# Synaptojanin 2 (SYNJ2), Chlorocebus sabaeus

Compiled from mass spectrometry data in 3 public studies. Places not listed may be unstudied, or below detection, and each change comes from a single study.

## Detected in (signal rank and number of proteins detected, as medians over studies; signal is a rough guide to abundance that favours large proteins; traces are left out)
  Vero E6 cells — rank 2400 of 5100 (2 studies, 1800 to 2900)
  Vero E6 cells (Chlorocebus sabaeus with Severe acute respiratory syndrome coronavirus 2) — rank 2400 of 5200 (2 studies, 2000 to 2900)
  COS-7 cells — rank 3600 of 7900 (1 study)